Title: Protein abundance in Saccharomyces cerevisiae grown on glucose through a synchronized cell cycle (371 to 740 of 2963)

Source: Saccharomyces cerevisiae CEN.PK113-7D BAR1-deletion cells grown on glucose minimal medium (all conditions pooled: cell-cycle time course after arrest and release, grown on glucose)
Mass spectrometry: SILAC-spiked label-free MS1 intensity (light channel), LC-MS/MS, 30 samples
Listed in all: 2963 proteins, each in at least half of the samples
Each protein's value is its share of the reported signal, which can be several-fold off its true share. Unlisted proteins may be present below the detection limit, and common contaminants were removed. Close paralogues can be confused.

371. MMF1, Protein MMF1, mitochondrial; 340 ppm
372. URA7, CTP synthase 1; 340 ppm
373. NOG1, Nucleolar GTP-binding protein 1; 340 ppm
374. SIS1, Protein SIS1; 340 ppm
375. FUM1, Fumarate hydratase, mitochondrial; 330 ppm
376. PIM1, Lon protease homolog, mitochondrial; 330 ppm
377. SEC31, Protein transport protein SEC31; 330 ppm
378. RTN1, Reticulon-like protein 1; 330 ppm
379. PDC5, Pyruvate decarboxylase isozyme 2; 330 ppm
380. ATP3, ATP synthase subunit gamma, mitochondrial; 330 ppm
381. CPR6, Peptidyl-prolyl cis-trans isomerase CPR6; 330 ppm
382. ARG8, Acetylornithine aminotransferase, mitochondrial; 330 ppm
383. UBC1, Ubiquitin-conjugating enzyme E2 1; 330 ppm, found in 29 of 30
384. HSP82, ATP-dependent molecular chaperone HSP82; 330 ppm
385. YGR054W, Eukaryotic translation initiation factor 2A; 330 ppm
386. HCR1, Eukaryotic translation initiation factor 3 subunit J; 320 ppm
387. APE2, Aminopeptidase 2, mitochondrial; 320 ppm
388. TRP2, Anthranilate synthase component 1; 320 ppm
389. WRS1, Tryptophan--tRNA ligase, cytoplasmic; 320 ppm
390. DEF1, RNA polymerase II degradation factor 1; 320 ppm
391. RPN1, 26S proteasome regulatory subunit RPN1; 320 ppm
392. RPS26B, Small ribosomal subunit protein eS26B; 320 ppm
393. GET3, ATPase GET3; 320 ppm
394. APE3, Aminopeptidase Y; 310 ppm
395. LSP1, Sphingolipid long chain base-responsive protein LSP1; 310 ppm
396. ATP4, ATP synthase subunit 4, mitochondrial; 310 ppm
397. LIA1, Deoxyhypusine hydroxylase; 310 ppm
398. ABP1, Actin-binding protein; 310 ppm
399. RPT5, 26S proteasome regulatory subunit 6A; 310 ppm
400. RPN7, 26S proteasome regulatory subunit RPN7; 310 ppm
401. AHA1, Hsp90 co-chaperone AHA1; 310 ppm
402. GLK1, Glucokinase-1; 300 ppm
403. TIF11, Eukaryotic translation initiation factor 1A; 300 ppm
404. TCP1, T-complex protein 1 subunit alpha; 300 ppm
405. YER156C, MYG1 protein YER156C; 300 ppm
406. NDE1, External NADH-ubiquinone oxidoreductase 1, mitochondrial; 300 ppm
407. SAC6, Fimbrin; 300 ppm
408. RNR2, Ribonucleoside-diphosphate reductase small chain 1; 300 ppm
409. CAM1, Elongation factor 1-gamma 1; 300 ppm
410. PAA1, Polyamine N-acetyltransferase 1; 300 ppm
411. CCT2, T-complex protein 1 subunit beta; 300 ppm
412. CDC37, Hsp90 co-chaperone Cdc37; 290 ppm
413. CPR3, Peptidyl-prolyl cis-trans isomerase C, mitochondrial; 290 ppm
414. TDH1, Glyceraldehyde-3-phosphate dehydrogenase 1; 290 ppm
415. DUG1, Cys-Gly metallodipeptidase DUG1; 290 ppm
416. YMR315W, Uncharacterized protein YMR315W; 290 ppm
417. MAP1, Methionine aminopeptidase 1; 290 ppm
418. SBA1, Co-chaperone protein SBA1; 290 ppm
419. UGP1, UTP--glucose-1-phosphate uridylyltransferase; 290 ppm
420. NIP1, Eukaryotic translation initiation factor 3 subunit C; 290 ppm
421. TY2B-C/TY2B-DR1, Transposon Ty2-C Gag-Pol polyprotein; 280 ppm
422. DLD1, D-lactate dehydrogenase [cytochrome] 1, mitochondrial; 280 ppm
423. NPT1, Nicotinate phosphoribosyltransferase; 280 ppm
424. CDC3, Cell division control protein 3; 280 ppm
425. CCT7, T-complex protein 1 subunit eta; 280 ppm
426. RPL7B, Large ribosomal subunit protein uL30B; 280 ppm
427. HPT1, Hypoxanthine-guanine phosphoribosyltransferase; 280 ppm
428. PRE10, Probable proteasome subunit alpha type-7; 280 ppm
429. DBP2, ATP-dependent RNA helicase DBP2; 280 ppm
430. GPP2, Glycerol-1-phosphate phosphohydrolase 2; 280 ppm
431. RPN2, 26S proteasome regulatory subunit RPN2; 270 ppm
432. RPT4, 26S proteasome subunit RPT4; 270 ppm
433. ARO3, Phospho-2-dehydro-3-deoxyheptonate aldolase, phenylalanine-inhibited; 270 ppm
434. CCT6, T-complex protein 1 subunit zeta; 270 ppm
435. KGD1, 2-oxoglutarate dehydrogenase, mitochondrial; 270 ppm
436. RSR1, Ras-related protein RSR1; 270 ppm
437. RPS0B, Small ribosomal subunit protein uS2B; 270 ppm, found in 29 of 30
438. VMA5, V-type proton ATPase subunit C; 270 ppm
439. UBC4, Ubiquitin-conjugating enzyme E2 4; 270 ppm
440. SUI3, Eukaryotic translation initiation factor 2 subunit beta; 260 ppm
441. RPL4B, Large ribosomal subunit protein uL4B; 260 ppm, found in 29 of 30
442. GRE3, NADPH-dependent aldose reductase GRE3; 260 ppm
443. LSC2, Succinate--CoA ligase [ADP-forming] subunit beta, mitochondrial; 260 ppm
444. NCL1, Multisite-specific tRNA:(cytosine-C(5))-methyltransferase; 260 ppm
445. PRE9, Proteasome subunit alpha type-3; 260 ppm
446. RPN9, 26S proteasome regulatory subunit RPN9; 260 ppm
447. MDH1, Malate dehydrogenase, mitochondrial; 250 ppm
448. DAK1, Dihydroxyacetone kinase 1; 250 ppm
449. YRA1, RNA annealing protein YRA1; 250 ppm
450. CBP3, Protein CBP3, mitochondrial; 250 ppm
451. BCY1, cAMP-dependent protein kinase regulatory subunit; 250 ppm
452. SEC27, Coatomer subunit beta'; 250 ppm
453. PET10, Protein PET10; 250 ppm
454. GLR1, Glutathione reductase; 250 ppm
455. SEC13, Protein transport protein SEC13; 250 ppm
456. SVF1, Ceramide-binding protein SVF1; 250 ppm
457. MGE1, GrpE protein homolog, mitochondrial; 250 ppm
458. CTP1, Tricarboxylate transport protein; 250 ppm
459. GGC1, Mitochondrial GTP/GDP carrier protein 1; 250 ppm
460. MIC19, MICOS complex subunit MIC19; 240 ppm
461. XRN1, 5'-3' exoribonuclease 1; 240 ppm
462. PHO88, SRP-independent targeting protein 3; 240 ppm
463. RPN6, 26S proteasome regulatory subunit RPN6; 240 ppm
464. FAA1, Long-chain-fatty-acid--CoA ligase 1; 240 ppm
465. SRV2, Adenylyl cyclase-associated protein; 240 ppm
466. RPP1B, Large ribosomal subunit protein P1B; 240 ppm
467. SCL1, Proteasome subunit alpha type-1; 240 ppm
468. RPL9A, Large ribosomal subunit protein uL6A; 240 ppm
469. WTM1, Transcriptional modulator WTM1; 240 ppm
470. LSC1, Succinate--CoA ligase [ADP-forming] subunit alpha, mitochondrial; 240 ppm
471. COP1, Coatomer subunit alpha; 240 ppm
472. ACH1, Acetyl-CoA hydrolase; 240 ppm
473. CLC1, Clathrin light chain; 230 ppm
474. ADH2, Alcohol dehydrogenase 2; 230 ppm
475. ATP20, ATP synthase subunit g, mitochondrial; 230 ppm
476. CPA1, Carbamoyl phosphate synthase arginine-specific small chain; 230 ppm
477. PDX3, Pyridoxamine 5'-phosphate oxidase; 230 ppm
478. NUG1, Nuclear GTP-binding protein NUG1; 230 ppm
479. EBP2, rRNA-processing protein EBP2; 230 ppm
480. URA1, Dihydroorotate dehydrogenase (fumarate); 230 ppm
481. RPO21, DNA-directed RNA polymerase II subunit RPB1; 230 ppm
482. GAS1, 1,3-beta-glucanosyltransferase GAS1; 220 ppm
483. TPM1, Tropomyosin-1; 220 ppm
484. NOP2, 25S rRNA (cytosine(2870)-C(5))-methyltransferase; 220 ppm
485. YMR099C, Glucose-6-phosphate 1-epimerase; 220 ppm
486. CUB1, Cu(2+) suppressing and bleomycin sensitive protein 1; 220 ppm
487. RPC10, DNA-directed RNA polymerases I, II, and III subunit RPABC4; 220 ppm
488. RPT2, 26S proteasome regulatory subunit 4 homolog; 220 ppm
489. PRE5, Proteasome subunit alpha type-6; 220 ppm
490. GDH2, NAD-specific glutamate dehydrogenase; 220 ppm
491. RVB1, RuvB-like protein 1; 220 ppm
492. PUT2, Delta-1-pyrroline-5-carboxylate dehydrogenase, mitochondrial; 220 ppm
493. SRO9, RNA-binding protein SRO9; 220 ppm
494. ERG26, Sterol-4-alpha-carboxylate 3-dehydrogenase ERG26, decarboxylating; 220 ppm
495. RPN5, 26S proteasome regulatory subunit RPN5; 220 ppm
496. CRN1, Coronin-like protein; 210 ppm
497. PRE8, Proteasome subunit alpha type-2; 210 ppm
498. SFA1, S-(hydroxymethyl)glutathione dehydrogenase; 210 ppm
499. DBP3, ATP-dependent RNA helicase DBP3; 210 ppm
500. RVB2, RuvB-like protein 2; 210 ppm
501. YPR1, Aldehyde reductase YPR1; 210 ppm
502. SPT16, FACT complex subunit SPT16; 210 ppm
503. RLP7, Ribosome biogenesis protein RLP7; 210 ppm
504. MXR1, Peptide methionine sulfoxide reductase; 210 ppm
505. ZPR1, Zinc finger chaperone ZPR1; 210 ppm
506. SOD2, Superoxide dismutase [Mn], mitochondrial; 200 ppm
507. ACS1, Acetyl-coenzyme A synthetase 1; 200 ppm
508. RPT1, 26S proteasome regulatory subunit 7 homolog; 200 ppm
509. RFA1, Replication factor A protein 1; 200 ppm
510. TPA1, Prolyl 3,4-dihydroxylase TPA1; 200 ppm
511. FSH1, Family of serine hydrolases 1; 200 ppm, found in 29 of 30
512. DSK2, Ubiquitin domain-containing protein DSK2; 200 ppm, found in 29 of 30
513. SAR1, Small COPII coat GTPase SAR1; 200 ppm, found in 29 of 30
514. MIS1, C-1-tetrahydrofolate synthase, mitochondrial; 200 ppm
515. GLO3, ADP-ribosylation factor GTPase-activating protein GLO3; 200 ppm
516. RNA1, Ran GTPase-activating protein 1; 200 ppm
517. RPL13A, Large ribosomal subunit protein eL13A; 200 ppm
518. YPL225W, Protein PBDC1 homolog; 200 ppm
519. MSY1, Tyrosine--tRNA ligase, mitochondrial; 200 ppm
520. FUR1, Uracil phosphoribosyltransferase; 200 ppm
521. TUB2, Tubulin beta chain; 200 ppm
522. PRO3, Pyrroline-5-carboxylate reductase; 200 ppm
523. TUB1, Tubulin alpha-1 chain; 200 ppm
524. SRP1, Importin subunit alpha; 190 ppm
525. IDI1, Isopentenyl-diphosphate delta-isomerase; 190 ppm
526. BNA3, Probable kynurenine--oxoglutarate transaminase BNA3; 190 ppm
527. PYC2, Pyruvate carboxylase 2; 190 ppm
528. RPN11, Ubiquitin carboxyl-terminal hydrolase RPN11; 190 ppm
529. RPA135, DNA-directed RNA polymerase I subunit RPA135; 190 ppm
530. PRS3, Ribose-phosphate pyrophosphokinase 3; 190 ppm
531. NOP13, Nucleolar protein 13; 190 ppm
532. NOP10, H/ACA ribonucleoprotein complex subunit NOP10; 190 ppm
533. HAS1, ATP-dependent RNA helicase HAS1; 190 ppm
534. RPN12, 26S proteasome regulatory subunit RPN12; 190 ppm
535. UBP6, Ubiquitin carboxyl-terminal hydrolase 6; 190 ppm
536. TMA22, Translation machinery-associated protein 22; 190 ppm
537. PFY1, Profilin; 190 ppm
538. GPD2, Glycerol-3-phosphate dehydrogenase [NAD(+)] 2, mitochondrial; 190 ppm
539. EHT1, Medium-chain fatty acid ethyl ester synthase/esterase 2; 180 ppm
540. EDE1, EH domain-containing and endocytosis protein 1; 180 ppm
541. RPL29, Large ribosomal subunit protein eL29; 180 ppm
542. CIC1, Proteasome-interacting protein CIC1; 180 ppm
543. GCV1, Aminomethyltransferase, mitochondrial; 180 ppm
544. FDH1/FDH2, Formate dehydrogenase 1; 180 ppm
545. RPC40, DNA-directed RNA polymerases I and III subunit RPAC1; 180 ppm
546. ECM33, Cell wall protein ECM33; 180 ppm
547. SUI1, Eukaryotic translation initiation factor eIF-1; 180 ppm, found in 29 of 30
548. PUF6, Pumilio homology domain family member 6; 180 ppm
549. RIM1, Single-stranded DNA-binding protein RIM1, mitochondrial; 180 ppm
550. SEC24, Protein transport protein SEC24; 180 ppm
551. MSH2, DNA mismatch repair protein MSH2; 180 ppm
552. NSP1, Nucleoporin NSP1; 180 ppm
553. GDI1, Rab GDP-dissociation inhibitor; 180 ppm
554. YGR130C, Uncharacterized protein YGR130C; 170 ppm
555. DBP5, ATP-dependent RNA helicase DBP5; 170 ppm
556. CIR1, Probable electron transfer flavoprotein subunit beta; 170 ppm
557. RNR1, Ribonucleoside-diphosphate reductase large chain 1; 170 ppm
558. URA5, Orotate phosphoribosyltransferase 1; 170 ppm
559. GCN20, Protein GCN20; 170 ppm
560. RKI1, Ribose-5-phosphate isomerase; 170 ppm
561. PEP4, Saccharopepsin; 170 ppm, found in 29 of 30
562. MEF1, Elongation factor G, mitochondrial; 170 ppm
563. PHB2, Prohibitin-2; 170 ppm
564. PRE7, Proteasome subunit beta type-6; 170 ppm
565. COX6, Cytochrome c oxidase subunit 6, mitochondrial; 170 ppm
566. NHP2, H/ACA ribonucleoprotein complex subunit NHP2; 160 ppm
567. TOM40, Mitochondrial import receptor subunit TOM40; 160 ppm
568. RDI1, Rho GDP-dissociation inhibitor; 160 ppm
569. NAT1, N-terminal acetyltransferase A complex subunit NAT1; 160 ppm
570. BNA6, Nicotinate-nucleotide pyrophosphorylase [carboxylating]; 160 ppm
571. PWP1, Periodic tryptophan protein 1; 160 ppm
572. RPB5, DNA-directed RNA polymerases I, II, and III subunit RPABC1; 160 ppm
573. QCR7, Cytochrome b-c1 complex subunit 7, mitochondrial; 160 ppm
574. LAP3, Cysteine proteinase 1, mitochondrial; 160 ppm
575. ICL1, Isocitrate lyase; 160 ppm
576. HEM2, Delta-aminolevulinic acid dehydratase; 160 ppm
577. HCA4, ATP-dependent RNA helicase HCA4; 160 ppm
578. TIM44, Mitochondrial import inner membrane translocase subunit TIM44; 160 ppm
579. DYN2, Dynein light chain 1, cytoplasmic; 160 ppm
580. RPL36A, Large ribosomal subunit protein eL36A; 160 ppm
581. HIS5, Histidinol-phosphate aminotransferase; 160 ppm
582. PST2, Protoplast secreted protein 2; 160 ppm
583. HRI1, Protein HRI1; 160 ppm
584. CPR5, Peptidyl-prolyl cis-trans isomerase D; 160 ppm
585. MSS116, ATP-dependent RNA helicase MSS116, mitochondrial; 160 ppm
586. GCN1, eIF-2-alpha kinase activator GCN1; 160 ppm
587. GLY1, Low specificity L-threonine aldolase; 150 ppm
588. MRT4, Ribosome assembly factor MRT4; 150 ppm
589. NOP12, Nucleolar protein 12; 150 ppm
590. PRE4, Proteasome subunit beta type-7; 150 ppm
591. FPR3, Peptidyl-prolyl cis-trans isomerase; 150 ppm
592. PRS5, Ribose-phosphate pyrophosphokinase 5; 150 ppm
593. BDH1, (R,R)-butanediol dehydrogenase; 150 ppm
594. RVS167, Reduced viability upon starvation protein 167; 150 ppm
595. PUS1, tRNA pseudouridine synthase 1; 150 ppm
596. ARX1, Probable metalloprotease ARX1; 150 ppm
597. PBP1, PAB1-binding protein 1; 150 ppm
598. HCH1, Hsp90 co-chaperone HCH1; 150 ppm
599. EIS1, Eisosome protein 1; 150 ppm
600. RDL1, Thiosulfate:glutathione sulfurtransferase; 150 ppm
601. RPB2, DNA-directed RNA polymerase II subunit RPB2; 150 ppm
602. GCV3, Glycine cleavage system H protein, mitochondrial; 150 ppm
603. GSF2, Glucose-signaling factor 2; 150 ppm
604. SEC18, Vesicular-fusion protein SEC18; 150 ppm
605. RPN8, 26S proteasome regulatory subunit RPN8; 150 ppm
606. BNA1, 3-hydroxyanthranilate 3,4-dioxygenase; 150 ppm
607. PCM1, Phosphoacetylglucosamine mutase; 140 ppm
608. TMA7, Translation machinery-associated protein 7; 140 ppm
609. RAS2, Ras-like protein 2; 140 ppm
610. MLS1, Malate synthase 1; 140 ppm
611. MET16, Phosphoadenosine phosphosulfate reductase; 140 ppm
612. GCV2, Glycine dehydrogenase (decarboxylating), mitochondrial; 140 ppm
613. URA6, Uridylate kinase; 140 ppm
614. MLC1, Myosin light chain 1; 140 ppm
615. ODC2, Mitochondrial 2-oxodicarboxylate carrier 2; 140 ppm
616. HSP12, 12 kDa heat shock protein; 140 ppm
617. MDJ1, DnaJ homolog 1, mitochondrial; 140 ppm
618. ILV6, Acetolactate synthase small subunit, mitochondrial; 140 ppm
619. TUP1, General transcriptional corepressor TUP1; 140 ppm
620. PHB1, Prohibitin-1; 140 ppm
621. YCP4, Flavoprotein-like protein YCP4; 140 ppm
622. AIP1, Actin-interacting protein 1; 140 ppm
623. ATP17, ATP synthase subunit f, mitochondrial; 140 ppm
624. RPE1, Ribulose-phosphate 3-epimerase; 140 ppm, found in 29 of 30
625. HIS3, Imidazoleglycerol-phosphate dehydratase; 140 ppm
626. BIO2, Biotin synthase, mitochondrial; 140 ppm
627. KGD2, Dihydrolipoyllysine-residue succinyltransferase component of 2-oxoglutarate dehydrogenase complex, mitochondrial; 140 ppm
628. PRD1, Saccharolysin; 140 ppm
629. CYB2, L-lactate dehydrogenase (cytochrome); 140 ppm
630. FOX2, Peroxisomal hydratase-dehydrogenase-epimerase; 130 ppm
631. HYR1, Glutathione peroxidase-like peroxiredoxin HYR1; 130 ppm
632. HRP1, Nuclear polyadenylated RNA-binding protein 4; 130 ppm
633. NAP1, Nucleosome assembly protein; 130 ppm
634. BRX1, Ribosome biogenesis protein BRX1; 130 ppm
635. ERG11, Lanosterol 14-alpha demethylase CYP51; 130 ppm
636. CAJ1, Protein CAJ1; 130 ppm
637. NIP7, 60S ribosome subunit biogenesis protein NIP7; 130 ppm
638. PRB1, Cerevisin; 130 ppm
639. CAT2, Carnitine O-acetyltransferase, mitochondrial; 130 ppm
640. MDM38, Mitochondrial distribution and morphology protein 38; 130 ppm
641. MCK1, Protein kinase MCK1; 130 ppm
642. TY1B-ML2, Transposon Ty1-ML2 Gag-Pol polyprotein; 130 ppm
643. NQM1, Transaldolase NQM1; 130 ppm
644. ADE16, Bifunctional purine biosynthesis protein ADE16; 130 ppm
645. GAR1, H/ACA ribonucleoprotein complex subunit GAR1; 130 ppm
646. HSP26, Heat shock protein 26; 130 ppm
647. VMA13, V-type proton ATPase subunit H; 130 ppm
648. CMD1, Calmodulin; 130 ppm
649. RET2, Coatomer subunit delta; 130 ppm
650. FKS1, 1,3-beta-glucan synthase component FKS1; 120 ppm
651. NUP2, Nucleoporin NUP2; 120 ppm
652. SPF1, Endoplasmic reticulum transmembrane helix translocase; 120 ppm
653. RHO1, GTP-binding protein RHO1; 120 ppm
654. OSH7, Oxysterol-binding protein homolog 7; 120 ppm
655. TIF35, Eukaryotic translation initiation factor 3 subunit G; 120 ppm
656. SPT5, Transcription elongation factor SPT5; 120 ppm
657. SEC21, Coatomer subunit gamma; 120 ppm
658. QCR8, Cytochrome b-c1 complex subunit 8, mitochondrial; 120 ppm, found in 29 of 30
659. ERG1, Squalene epoxidase ERG1; 120 ppm
660. MDH3, Malate dehydrogenase, peroxisomal; 120 ppm
661. DHH1, ATP-dependent RNA helicase DHH1; 120 ppm
662. PRE1, Proteasome subunit beta type-4; 120 ppm, found in 29 of 30
663. YHR033W, Uncharacterized protein YHR033W; 120 ppm
664. YML131W, Uncharacterized membrane protein YML131W; 120 ppm
665. FPR4, FK506-binding protein 4; 120 ppm
666. ARA1, D-arabinose dehydrogenase [NAD(P)+] heavy chain; 120 ppm
667. YJL055W, LOG family protein YJL055W; 120 ppm
668. DNM1, Dynamin-related protein DNM1; 120 ppm
669. DPH5, Diphthine methyl ester synthase; 120 ppm, found in 29 of 30
670. PSE1, Importin subunit beta-3; 120 ppm
671. SNZ3/SNZ2, Probable pyridoxal 5'-phosphate synthase subunit SNZ3; 120 ppm
672. URA4, Dihydroorotase; 120 ppm
673. SSA4, Heat shock protein SSA4; 120 ppm
674. RVS161, Reduced viability upon starvation protein 161; 120 ppm
675. YBL036C, Pyridoxal phosphate homeostasis protein; 120 ppm
676. SFM1, Protein arginine N-methyltransferase SFM1; 110 ppm, found in 29 of 30
677. NOP7, Pescadillo homolog; 110 ppm
678. LHP1, La protein homolog; 110 ppm
679. ARP3, Actin-related protein 3; 110 ppm
680. MSC1, Meiotic sister chromatid recombination protein 1; 110 ppm
681. PBP4, Protein PBP4; 110 ppm
682. CCS1, Superoxide dismutase 1 copper chaperone; 110 ppm
683. TY1A-GR1/TY1A-ML2/TY1A-LR3/…, Transposon Ty1-GR1 Gag polyprotein; 110 ppm, found in 29 of 30
684. YDL124W, NADPH-dependent alpha-keto amide reductase; 110 ppm
685. CBR1, NADH-cytochrome b5 reductase 1; 110 ppm
686. MET13, Methylenetetrahydrofolate reductase 2; 110 ppm
687. NUM1, Nuclear migration protein NUM1; 110 ppm
688. TMA20, Translation machinery-associated protein 20; 110 ppm
689. ARP2, Actin-related protein 2; 110 ppm
690. YNK1, Nucleoside diphosphate kinase; 110 ppm, found in 29 of 30
691. FMP52, Protein FMP52, mitochondrial; 110 ppm
692. REP1, Partitioning protein REP1; 110 ppm
693. YKL033W-A, Probable pseudouridine-5'-phosphatase YKL033W-A; 110 ppm
694. TMA46, Translation machinery-associated protein 46; 110 ppm
695. MRP8, Uncharacterized protein MRP8; 110 ppm
696. POL30, Proliferating cell nuclear antigen; 110 ppm
697. AIM9, Altered inheritance of mitochondria protein 9, mitochondrial; 110 ppm
698. KRE33, RNA cytidine acetyltransferase; 110 ppm
699. NOC2, Nucleolar complex protein 2; 110 ppm
700. RPN10, 26S proteasome regulatory subunit RPN10; 110 ppm, found in 29 of 30
701. DUT1, Deoxyuridine 5'-triphosphate nucleotidohydrolase; 110 ppm
702. GUT2, Glycerol-3-phosphate dehydrogenase, mitochondrial; 110 ppm
703. FCY1, Cytosine deaminase; 110 ppm
704. FRD1, Fumarate reductase 1; 110 ppm
705. YAR1, Ankyrin repeat-containing protein YAR1; 110 ppm
706. MRPL10, Large ribosomal subunit protein uL15m; 110 ppm
707. COX5A, Cytochrome c oxidase subunit 5A, mitochondrial; 110 ppm, found in 29 of 30
708. DLD2, D-2-hydroxyglutarate--pyruvate transhydrogenase DLD2; 110 ppm
709. SEC23, Protein transport protein SEC23; 110 ppm
710. AIM45, Probable electron transfer flavoprotein subunit alpha, mitochondrial; 110 ppm
711. PRS1, Ribose-phosphate pyrophosphokinase 1; 110 ppm
712. PDR1, Transcription factor PDR1; 110 ppm, found in 28 of 30
713. RPT3, 26S proteasome regulatory subunit 6B homolog; 110 ppm
714. DCS1, m7GpppX diphosphatase; 110 ppm
715. PRP43, Pre-mRNA-splicing factor ATP-dependent RNA helicase PRP43; 100 ppm
716. SOL3, 6-phosphogluconolactonase 3; 100 ppm
717. PDH1, Probable 2-methylcitrate dehydratase; 100 ppm
718. NOG2, Nucleolar GTP-binding protein 2; 100 ppm
719. TIM50, Mitochondrial import inner membrane translocase subunit TIM50; 100 ppm
720. ISW1, ISWI chromatin-remodeling complex ATPase ISW1; 100 ppm
721. RPN3, 26S proteasome regulatory subunit RPN3; 100 ppm
722. GCS1, ADP-ribosylation factor GTPase-activating protein GCS1; 100 ppm
723. TPS2, Trehalose-phosphatase; 100 ppm
724. AIR1, Protein AIR1; 100 ppm
725. PUS7, Multisubstrate pseudouridine synthase 7; 100 ppm
726. ERG9, Squalene synthase ERG9; 100 ppm
727. GGA2, ADP-ribosylation factor-binding protein GGA2; 100 ppm
728. ACB1, Acyl-CoA-binding protein; 100 ppm
729. DPM1, Dolichol-phosphate mannosyltransferase; 100 ppm
730. MEU1, S-methyl-5'-thioadenosine phosphorylase; 100 ppm
731. TPM2, Tropomyosin-2; 100 ppm
732. GRX1, Glutaredoxin-1; 99 ppm
733. YPR148C, Uncharacterized protein YPR148C; 99 ppm
734. NPL3, Serine/arginine (SR)-type shuttling mRNA binding protein NPL3; 99 ppm
735. POB3, FACT complex subunit POB3; 99 ppm
736. YPT1, GTP-binding protein YPT1; 99 ppm
737. SSD1, Protein SSD1; 98 ppm
738. IES5, Ino eighty subunit 5; 98 ppm
739. MET1, Uroporphyrinogen-III C-methyltransferase; 98 ppm
740. GRX2, Glutaredoxin-2; 98 ppm